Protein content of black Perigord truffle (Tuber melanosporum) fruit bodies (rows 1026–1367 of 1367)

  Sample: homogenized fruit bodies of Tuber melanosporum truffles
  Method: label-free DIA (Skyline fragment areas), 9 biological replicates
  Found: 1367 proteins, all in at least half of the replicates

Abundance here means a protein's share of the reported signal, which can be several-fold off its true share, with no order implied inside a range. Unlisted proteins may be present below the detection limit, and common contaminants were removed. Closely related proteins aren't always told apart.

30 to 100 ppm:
NAD(P)-binding protein (C7212DRAFT_158307); Pkinase-domain-containing protein (C7212DRAFT_171062); V-type proton ATPase catalytic subunit A (C7212DRAFT_177443); Amino acid permease (C7212DRAFT_189106); MIF4G domain-containing protein (C7212DRAFT_197570); Reticulon-like protein (C7212DRAFT_209511); Zincin (C7212DRAFT_213362); Uncharacterized protein (C7212DRAFT_225489); ATP-dependent RNA helicase DED1 (C7212DRAFT_229080); p53-like transcription factor (C7212DRAFT_232632); AA9 family lytic polysaccharide monooxygenase (C7212DRAFT_274524); AhpC-TSA-domain-containing protein (C7212DRAFT_275142); HTH APSES-type domain-containing protein (C7212DRAFT_277039); Phosphoacetylglucosamine mutase (C7212DRAFT_280301); Isoleucine--tRNA ligase, cytoplasmic (C7212DRAFT_281454); NADH-ubiquinone oxidoreductase 78 kDa subunit, mitochondrial (C7212DRAFT_282442); Cytochrome c oxidase subunit (C7212DRAFT_283782); Ubiquitin 3 binding protein But2 C-terminal domain-containing protein (C7212DRAFT_287833); Cytochrome c oxidase subunit 4, mitochondrial (C7212DRAFT_288257); Translocase of outer membrane 40 kDa subunit (C7212DRAFT_288411); Sulfate permease (C7212DRAFT_288696).
VWFA domain-containing protein (C7212DRAFT_291249); fumarate hydratase (C7212DRAFT_291525); uracil phosphoribosyltransferase (C7212DRAFT_291554); Kinase (C7212DRAFT_292629); 26S proteasome regulatory subunit RPN1 (C7212DRAFT_295024); Dihydrolipoamide acetyltransferase component of pyruvate dehydrogenase complex (C7212DRAFT_295619); 5-oxoprolinase (C7212DRAFT_295898); Calcium-transporting ATPase (C7212DRAFT_296063); Extracellular membrane protein CFEM domain-containing protein (C7212DRAFT_298639); calcium/calmodulin-dependent protein kinase (C7212DRAFT_304733); fumarate reductase (NADH) (C7212DRAFT_305008); Endoplasmic reticulum transmembrane protein (C7212DRAFT_305739); Proteasome subunit alpha type (C7212DRAFT_306188); CENP-V/GFA domain-containing protein (C7212DRAFT_308913); Uncharacterized protein (C7212DRAFT_309489); Tyrosine specific protein phosphatases domain-containing protein (C7212DRAFT_312317); Creatinase/aminopeptidase (C7212DRAFT_313386); Gamma interferon inducible lysosomal thiol reductase GILT (C7212DRAFT_313682); Rho GDP-dissociation inhibitor (C7212DRAFT_313708); glucan 1,3-beta-glucosidase (C7212DRAFT_314031); DUF92-domain-containing protein (C7212DRAFT_314106).
Uncharacterized protein (C7212DRAFT_314147); Large ribosomal subunit protein uL15 (C7212DRAFT_314647); N-terminal nucleophile aminohydrolase (C7212DRAFT_319760); acetyl-CoA C-acyltransferase (C7212DRAFT_320336); Uncharacterized protein (C7212DRAFT_320648); Phosphatidylglycerol/phosphatidylinositol transfer protein (C7212DRAFT_320994); E2 ubiquitin-conjugating enzyme (C7212DRAFT_321403); Ribosomal protein L38e (C7212DRAFT_321866); Translin (C7212DRAFT_323580); inositol-3-phosphate synthase (C7212DRAFT_323626); 2,3-bisphosphoglycerate-independent phosphoglycerate mutase (C7212DRAFT_324211); AICARFT/IMPCHase bienzyme (C7212DRAFT_324285); Proteasome subunit beta (C7212DRAFT_324298); proline--tRNA ligase (C7212DRAFT_325645); Glutaredoxin (C7212DRAFT_325948); Actin cortical patch SUR7/pH-response regulator pali (C7212DRAFT_328906); 40S ribosomal protein S7 (C7212DRAFT_331974); S-adenosylmethionine synthase (C7212DRAFT_332263); Eukaryotic translation initiation factor 5A (C7212DRAFT_332458); Glycoside hydrolase/deacetylase (C7212DRAFT_332699); Triosephosphate isomerase (C7212DRAFT_333101).
Ribosomal protein L6 (C7212DRAFT_335866); peptidylprolyl isomerase (C7212DRAFT_336247); Peptidyl-prolyl cis-trans isomerase (C7212DRAFT_337110); NACHT domain-containing protein (C7212DRAFT_341038); T-complex protein 1 subunit delta (C7212DRAFT_341461); Phosphoglycerate kinase (C7212DRAFT_344456); Uncharacterized protein (C7212DRAFT_345061); Peptide hydrolase (C7212DRAFT_345614); L-galactonate dehydratase (C7212DRAFT_348207); Phosphoribosylglycinamide formyltransferase (C7212DRAFT_348258); RNI-like protein (C7212DRAFT_348590); F-actin-capping protein subunit alpha (C7212DRAFT_349802); Mitochondrial glyco protein (C7212DRAFT_350026); Glutathione S-transferase omega-like 2 (C7212DRAFT_354608); Acyl-CoA dehydrogenase NM domain-like protein (C7212DRAFT_354673); ATP synthase subunit d, mitochondrial (C7212DRAFT_354841); D-lactate dehydratase (C7212DRAFT_354929); Galactose mutarotase-like protein (C7212DRAFT_356459); Zn-dependent exopeptidase (C7212DRAFT_356624); ARM repeat-containing protein (C7212DRAFT_356820); protein disulfide-isomerase (C7212DRAFT_357375).
Urease (C7212DRAFT_358620); E3 ubiquitin-protein ligase listerin (C7212DRAFT_358891); SH3 domain-containing protein (C7212DRAFT_359026); Acetyl-CoA synthetase-like protein (C7212DRAFT_359944); Endoplasmic reticulum chaperone BiP (C7212DRAFT_360108); Phosphatidylserine decarboxylase (C7212DRAFT_360371); HAD-superfamily hydrolase (C7212DRAFT_361395); DNase I-like protein (C7212DRAFT_361832); Pre-mRNA-processing factor 19 (C7212DRAFT_361910); Serine/threonine-protein phosphatase (C7212DRAFT_362269); Orc1-like AAA ATPase domain-containing protein (C7212DRAFT_362855); Uncharacterized protein (C7212DRAFT_365785); AAA+ ATPase domain-containing protein (C7212DRAFT_365847); GroES-like protein (C7212DRAFT_366095); Cytochrome b5 (C7212DRAFT_367036); DNA replication licensing factor MCM6 (GSTUAT00000018001); Ubiquitin carboxyl-terminal hydrolase (GSTUAT00000049001); Large ribosomal subunit protein uL4 C-terminal domain-containing protein (GSTUAT00000102001); CAP20-like protein (GSTUAT00000318001); beta-glucosidase (GSTUAT00000323001); fumarate hydratase (GSTUAT00000394001).
J domain-containing protein (GSTUAT00000399001); uracil phosphoribosyltransferase (GSTUAT00000415001); COP9 signalosome complex subunit 5 (GSTUAT00000417001); Altered inheritance of mitochondria protein 6 (GSTUAT00000428001); peptidylprolyl isomerase (GSTUAT00000541001); Carboxypeptidase (GSTUAT00000561001); Neutral ceramidase (GSTUAT00000607001); FCP1 homology domain-containing protein (GSTUAT00000656001); D-xylulose reductase (GSTUAT00000708001); CN hydrolase domain-containing protein (GSTUAT00000724001); Uncharacterized protein (GSTUAT00000900001); Mannosyl-oligosaccharide glucosidase (GSTUAT00000979001); Dolichol-phosphate mannosyltransferase subunit 1 (GSTUAT00000991001); Peptidyl-prolyl cis-trans isomerase (GSTUAT00001001001); Uncharacterized protein (GSTUAT00001058001); RRM domain-containing protein (GSTUAT00001125001); YCII-related domain-containing protein (GSTUAT00001238001); Uncharacterized protein (GSTUAT00001470001); Thioredoxin domain-containing protein (GSTUAT00001581001); Coatomer subunit alpha (GSTUAT00001789001); Mitochondrial import inner membrane translocase subunit (GSTUAT00001824001).
Translation machinery-associated protein 20 (GSTUAT00001946001); Phosphatidylinositol-specific phospholipase C X domain-containing protein (GSTUAT00001958001); Methyltransferase type 11 domain-containing protein (GSTUAT00002102001); L-serine ammonia-lyase (GSTUAT00002108001); Eukaryotic translation initiation factor 3 subunit D (GSTUAT00002214001); Uncharacterized protein (GSTUAT00002241001); adenine phosphoribosyltransferase (GSTUAT00002256001); Tctex-1 family protein (GSTUAT00002388001); Thioredoxin domain-containing protein (GSTUAT00002443001); Folic acid synthesis protein FOL1 (GSTUAT00002578001); RNA helicase (GSTUAT00002750001); Uncharacterized protein (GSTUAT00002830001); Cyanovirin-N domain-containing protein (GSTUAT00002855001); Uncharacterized protein (GSTUAT00002920001); SSD domain-containing protein (GSTUAT00002923001); Glutaredoxin domain-containing protein (GSTUAT00003068001); 60S ribosomal protein L16 (GSTUAT00003091001); Hyaluronan/mRNA-binding protein domain-containing protein (GSTUAT00003103001); F-box domain-containing protein (GSTUAT00003271001); Rhodanese domain-containing protein (GSTUAT00003406001); Amine oxidase (GSTUAT00003433001).
tyrosinase (GSTUAT00003447001); Aldehyde dehydrogenase domain-containing protein (GSTUAT00003453001); Carrier domain-containing protein (GSTUAT00003532001); DNA replication licensing factor MCM4 (GSTUAT00003558001); Transcriptional repressor Tup1 N-terminal domain-containing protein (GSTUAT00003947001); Succinate--CoA ligase [ADP-forming] subunit beta, mitochondrial (GSTUAT00004135001); J domain-containing protein (GSTUAT00004156001); Cobalamin-independent methionine synthase MetE C-terminal/archaeal domain-containing protein (GSTUAT00004273001); C2H2-type domain-containing protein (GSTUAT00004330001); Mannose-1-phosphate guanyltransferase (GSTUAT00004348001); Glyceraldehyde-3-phosphate dehydrogenase (GSTUAT00004380001); Adenosine kinase (GSTUAT00004443001); Cytochrome b-c1 complex subunit 2, mitochondrial (GSTUAT00004584001); cysteine desulfurase (GSTUAT00005039001); ATP synthase subunit d, mitochondrial (GSTUAT00005248001); Formin binding protein (GSTUAT00005648001); Carnitine O-acetyltransferase, mitochondrial (GSTUAT00005660001); NAD(P)-binding domain-containing protein (GSTUAT00005754001); NADP-dependent oxidoreductase domain-containing protein (GSTUAT00005833001); Acetolactate synthase (GSTUAT00005949001); Protein SDS23 (GSTUAT00006247001).
Protein kinase domain-containing protein (GSTUAT00006250001); Uncharacterized protein (GSTUAT00006251001); Mitochondrial import inner membrane translocase subunit TIM44 (GSTUAT00006258001); Protein transport protein SEC31 (GSTUAT00006377001); Glucosamine 6-phosphate N-acetyltransferase (GSTUAT00006453001); Gfo/Idh/MocA-like oxidoreductase N-terminal domain-containing protein (GSTUAT00006641001); Serine aminopeptidase S33 domain-containing protein (GSTUAT00006668001); DNA replication licensing factor MCM2 (GSTUAT00006761001); SWIRM-domain-containing protein (GSTUAT00006797001); Probable electron transfer flavoprotein subunit alpha (GSTUAT00006798001); Phosphoglycerate mutase-like protein (GSTUAT00006984001); Importin N-terminal domain-containing protein (GSTUAT00006987001); Actin-like ATPase domain-containing protein (GSTUAT00006988001); DUF4139 domain-containing protein (GSTUAT00007024001); Gamma-glutamyltransferase (GSTUAT00007040001); aldehyde dehydrogenase (NAD(+)) (GSTUAT00007183001); Peptide hydrolase (GSTUAT00007195001); Uncharacterized protein (GSTUAT00007228001); Uncharacterized protein (GSTUAT00007452001); NADP-dependent oxidoreductase domain-containing protein (GSTUAT00007480001); GST N-terminal domain-containing protein (GSTUAT00007546001).
Nucleoporin Nup133/Nup155-like N-terminal domain-containing protein (GSTUAT00007613001); Short/branched chain specific acyl-CoA dehydrogenase, mitochondrial (GSTUAT00007636001); Actin cytoskeleton-regulatory complex protein PAN1 (GSTUAT00007745001); ATP synthase subunit g, mitochondrial (GSTUAT00007921001); Aspartate aminotransferase (GSTUAT00008058001); DUF7871 domain-containing protein (GSTUAT00008137001); Valine--tRNA ligase, mitochondrial (GSTUAT00008272001); Uncharacterized protein (GSTUAT00008302001); HMG box domain-containing protein (GSTUAT00008648001); amidase (GSTUAT00008765001); Mitochondrial presequence protease (GSTUAT00008859001); NodB homology domain-containing protein (GSTUAT00008957001); Uncharacterized protein (GSTUAT00009051001); Vacuolar segregation subunit 7 (GSTUAT00009168001); RNB domain-containing protein (GSTUAT00009215001); Peptide hydrolase (GSTUM_00000227001); (Perigord truffle) hypothetical protein (GSTUM_00000507001); Sorting nexin-3 (GSTUM_00000508001); (Perigord truffle) hypothetical protein (GSTUM_00000601001); (Perigord truffle) hypothetical protein (GSTUM_00001575001); Fatty acid synthase subunit alpha (GSTUM_00002095001).
Dolichyl-phosphate-mannose--protein mannosyltransferase (GSTUM_00002470001); (Perigord truffle) hypothetical protein (GSTUM_00002739001); (Perigord truffle) hypothetical protein (GSTUM_00002994001); (Perigord truffle) hypothetical protein (GSTUM_00003308001); (Perigord truffle) hypothetical protein (GSTUM_00003332001); (Perigord truffle) hypothetical protein (GSTUM_00003371001); (Perigord truffle) hypothetical protein (GSTUM_00003770001); (Perigord truffle) hypothetical protein (GSTUM_00004112001); (Perigord truffle) hypothetical protein (GSTUM_00004341001); Succinate--CoA ligase [ADP-forming] subunit beta, mitochondrial (GSTUM_00004464001); (Perigord truffle) hypothetical protein (GSTUM_00005073001); (Perigord truffle) hypothetical protein (GSTUM_00005114001); Clathrin heavy chain (GSTUM_00005369001); (Perigord truffle) hypothetical protein (GSTUM_00005967001); (Perigord truffle) hypothetical protein (GSTUM_00005997001); 1,4-alpha-glucan-branching enzyme (GSTUM_00006246001); (Perigord truffle) hypothetical protein (GSTUM_00006261001); NAD-specific glutamate dehydrogenase (GSTUM_00006745001); V-type proton ATPase subunit C (GSTUM_00006826001); homogentisate 1,2-dioxygenase (GSTUM_00006919001); beta-glucosidase (GSTUM_00007084001).
(Perigord truffle) hypothetical protein (GSTUM_00007542001); (Perigord truffle) hypothetical protein (GSTUM_00007691001); RNA helicase (GSTUM_00008224001); (Perigord truffle) hypothetical protein (GSTUM_00008390001); (Perigord truffle) hypothetical protein (GSTUM_00008536001); Protein transport protein SEC31 (GSTUM_00008590001); (Perigord truffle) hypothetical protein (GSTUM_00008741001); (Perigord truffle) hypothetical protein (GSTUM_00009080001); (Perigord truffle) hypothetical protein (GSTUM_00009312001); NADH-ubiquinone oxidoreductase 78 kDa subunit, mitochondrial (GSTUM_00009423001); (Perigord truffle) hypothetical protein (GSTUM_00009788001); Ornithine aminotransferase (GSTUM_00009859001); Sorting nexin MVP1 (GSTUM_00010171001); Hsp90 chaperone protein kinase-targeting subunit (GSTUM_00010261001); AMP deaminase (GSTUM_00010538001); Serine/threonine-protein phosphatase (GSTUM_00010735001); (Perigord truffle) hypothetical protein (GSTUM_00011097001); (Perigord truffle) hypothetical protein (GSTUM_00011590001); (Perigord truffle) hypothetical protein (GSTUM_00011659001); (Perigord truffle) hypothetical protein (GSTUM_00011882001); (Perigord truffle) hypothetical protein (GSTUM_00011945001).
(Perigord truffle) hypothetical protein (GSTUM_00012038001); malate synthase (GSTUM_00012200001); Tyrosine--tRNA ligase (GSTUM_00012225001); Eukaryotic translation initiation factor 3 subunit E (INT6); GB1/RHD3-type G domain-containing protein (SEY1).

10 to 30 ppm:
Coronin (C7212DRAFT_178461); 40S ribosomal protein S6 (C7212DRAFT_213861); 1,3-beta-glucanosyltransferase (C7212DRAFT_215820); Uncharacterized protein (C7212DRAFT_220995); Tctex-1 (C7212DRAFT_275071); S-adenosyl-L-methionine-dependent methyltransferase (C7212DRAFT_277865); Carbohydrate Esterase Family 4 protein (C7212DRAFT_280472); Succinate--CoA ligase [ADP-forming] subunit alpha, mitochondrial (C7212DRAFT_281578); Peptide-methionine (R)-S-oxide reductase (C7212DRAFT_286104); SMP-30/Gluconolactonase/LRE-like region domain-containing protein (C7212DRAFT_286282); Zinc finger CHCC-type domain-containing protein (C7212DRAFT_287371); Alpha-mannosidase (C7212DRAFT_293688); Cystathionine beta-synthase (C7212DRAFT_303527); DNA sliding clamp PCNA (C7212DRAFT_306398); Glycine cleavage system H protein (C7212DRAFT_309992); Putative 60S ribosomal protein L2 (C7212DRAFT_316678); TauD-domain-containing protein (C7212DRAFT_317558); Mitochondrial import inner membrane translocase subunit (C7212DRAFT_323615); Band 7 domain-containing protein (C7212DRAFT_328811); Vacuolar serine protease (C7212DRAFT_330593); Histone chaperone domain-containing protein (C7212DRAFT_337107).
Carboxypeptidase (C7212DRAFT_337348); Uncharacterized protein (C7212DRAFT_344856); Inorganic pyrophosphatase (C7212DRAFT_349687); Elongation factor 1-beta (C7212DRAFT_351834); threonine synthase (C7212DRAFT_353452); gamma-glutamylcyclotransferase (C7212DRAFT_356266); Diphosphomevalonate decarboxylase (C7212DRAFT_357223); Phosphoribosylaminoimidazole-succinocarboxamide synthase (C7212DRAFT_357680); Isocitrate lyase (C7212DRAFT_359392); Uncharacterized protein (C7212DRAFT_360483); DNA 3'-5' helicase (C7212DRAFT_361778); Ubiquitin-activating enzyme E1 1 (C7212DRAFT_362541); tyrosinase (C7212DRAFT_367230); Phosphomannomutase (GSTUAT00000050001); D-lactate dehydratase (GSTUAT00000373001); NADH dehydrogenase [ubiquinone] flavoprotein 1, mitochondrial (GSTUAT00000563001); Uncharacterized protein (GSTUAT00000893001); BAR domain-containing protein (GSTUAT00001141001); Uncharacterized protein (GSTUAT00001418001); BTB domain-containing protein (GSTUAT00001645001); Uncharacterized protein (GSTUAT00001849001).
Band 7 domain-containing protein (GSTUAT00001949001); SGTA homodimerisation domain-containing protein (GSTUAT00001969001); FACT complex subunit (GSTUAT00002073001); WSC domain-containing protein (GSTUAT00002192001); protein disulfide-isomerase (GSTUAT00003491001); factor independent urate hydroxylase (GSTUAT00004170001); Cell wall mannoprotein PIR1-like C-terminal domain-containing protein (GSTUAT00004224001); Ubiquitin carboxyl-terminal hydrolase (GSTUAT00004261001); DFDF domain-containing protein (GSTUAT00004612001); Metal resistance protein YCF1 (GSTUAT00004975001); Actin binding protein (GSTUAT00005417001); Redoxin domain-containing protein (GSTUAT00005524001); Cytochrome c oxidase subunit 12, mitochondrial (GSTUAT00005635001); Uncharacterized protein (GSTUAT00005765001); Uncharacterized protein (GSTUAT00006270001); GrpE protein homolog, mitochondrial (GSTUAT00006367001); Autophagy-related protein 27 (GSTUAT00006979001); Uncharacterized protein (GSTUAT00007244001); mitochondrial processing peptidase (GSTUAT00008317001); Histone-binding protein RBBP4-like N-terminal domain-containing protein (GSTUAT00008437001); RRM domain-containing protein (GSTUAT00008441001).
Uncharacterized protein (GSTUAT00008698001); 6-phosphogluconolactonase (GSTUAT00008875001); Extracellular membrane protein CFEM domain-containing protein (GSTUAT00009141001); Heat shock protein 78 (GSTUAT00009324001); (Perigord truffle) hypothetical protein (GSTUM_00001491001); (Perigord truffle) hypothetical protein (GSTUM_00002999001); (Perigord truffle) hypothetical protein (GSTUM_00003020001); (Perigord truffle) hypothetical protein (GSTUM_00004309001); (Perigord truffle) hypothetical protein (GSTUM_00006084001); DNA sliding clamp PCNA (GSTUM_00007106001); (Perigord truffle) hypothetical protein (GSTUM_00007543001); (Perigord truffle) hypothetical protein (GSTUM_00008202001); methylmalonate-semialdehyde dehydrogenase (CoA acylating) (GSTUM_00008742001); Endoplasmic reticulum chaperone BiP (GSTUM_00010477001); (Perigord truffle) hypothetical protein (GSTUM_00011601001); (Perigord truffle) hypothetical protein (GSTUM_00012030001).

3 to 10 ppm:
YAG7-like dimerisation domain-containing protein (C7212DRAFT_282581); Succinyl-CoA:3-ketoacid-coenzyme A transferase (C7212DRAFT_334885); CFEM domain-containing protein (GSTUAT00002146001); DNA replication licensing factor MCM3 (GSTUAT00005652001); (Perigord truffle) hypothetical protein (GSTUM_00000236001); (Perigord truffle) hypothetical protein (GSTUM_00007415001).